MYBBP1A, MYB binding protein 1a, Oryctolagus cuniculus [G1T2K5]

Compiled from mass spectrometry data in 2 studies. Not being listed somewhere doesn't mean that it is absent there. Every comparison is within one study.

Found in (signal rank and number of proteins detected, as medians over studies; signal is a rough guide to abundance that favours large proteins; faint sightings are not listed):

- liver (Oryctolagus cuniculus with Rabbit haemorrhagic disease virus)	#340 of 1200 (1 study)
- liver	#390 of 1100 (1 study)
- heart left ventricle	#1800 of 4300 (1 study)